Uncharacterized protein YHR033W (YHR033W), Saccharomyces cerevisiae [P38690]

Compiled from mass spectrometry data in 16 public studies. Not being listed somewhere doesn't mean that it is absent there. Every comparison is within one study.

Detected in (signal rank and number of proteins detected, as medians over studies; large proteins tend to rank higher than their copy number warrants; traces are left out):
  cultured cells — no. 1400 of 4000 (13 studies, middle half 1200 to 2200)
  meiotic cells — no. 1600 of 2600 (1 study)

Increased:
  Saccharomyces cerevisiae cells | ethanol vs glucose as carbon source, wild type | 1.7x (n=4)

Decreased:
  diploid wine yeast Saccharomyces cerevisiae cultures grown in the glycerol evolution medium (glycerol, phenylalanine, threonine) | glycerol-evolved clones vs parental strain, grown in the glycerol evolution medium | 2.1x (n=3)
  Saccharomyces cerevisiae cells | 2 h recovery vs YPE growth, wild type | 2.2x (n=3)
  Saccharomyces cerevisiae W303-derived yeast cells | pho81 deletion vs wild type, both under phosphate starvation | 6.5x (n=3)
  Saccharomyces cerevisiae W303-derived yeast cells | atg13 pho81 double deletion vs wild type, both under phosphate starvation | 8x (n=3)
  whole-cell lysates of W303 yeast expressing V5-Pdr3 | PSD1 overexpression import stress vs no stress | 1.9x (n=3)
  whole cells of Saccharomyces cerevisiae strain BY4741 | oleate vs glucose as carbon source | 4.7x (n=4)
  Saccharomyces cerevisiae cells | strain YSy764 vs wild-type BY4741, both in SC medium | 1.8x (n=3)

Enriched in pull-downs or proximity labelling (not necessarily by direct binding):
  anti-FLAG pull-downs from lysed mitochondria of Saccharomyces cerevisiae | Phb2-FLAG pull-down vs untagged wild-type control, LDS elution | quantified only in Phb2-FLAG (n=3)